## PEX19 Peroxisomal biogenesis factor 19 in Bos taurus

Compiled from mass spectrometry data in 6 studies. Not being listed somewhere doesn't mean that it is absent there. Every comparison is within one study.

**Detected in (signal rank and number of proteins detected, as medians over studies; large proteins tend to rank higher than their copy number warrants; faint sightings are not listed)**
  rumen wall  #280 of 560 (1 study)
  testis  #1200 of 4400 (1 study)
  soft palate epithelial cells (Bos taurus with Foot-and-mouth disease virus)  #1500 of 2400 (1 study)
  rumen epithelium  #1700 of 3000 (1 study)
  arcuate nucleus  #2200 of 4300 (1 study)
  kidney  #2900 of 5200 (1 study)